Uncharacterized endoplasmic reticulum membrane protein YMR122W-A (YMR122W-A) in Saccharomyces cerevisiae

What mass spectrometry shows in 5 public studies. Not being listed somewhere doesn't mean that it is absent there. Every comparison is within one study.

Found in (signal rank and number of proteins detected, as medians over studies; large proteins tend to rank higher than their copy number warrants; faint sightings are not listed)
- cultured cells [#2400 of 4000 (3 studies, 1300 to 3600)]

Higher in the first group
- 30 min recovery vs YPE growth, wild type, in Saccharomyces cerevisiae cells: 6.2× (n=3)
- 2 h recovery vs YPE growth, wild type, in Saccharomyces cerevisiae cells: 3.3× (n=3)

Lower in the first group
- 2 h glycerol at 37°C vs glucose, wild type, in Saccharomyces cerevisiae BY4741 cells: 2.6× (n=4)
- PSD1 overexpression import stress vs no stress, in whole-cell lysates of W303 yeast expressing V5-Pdr3: 1.8× (n=3)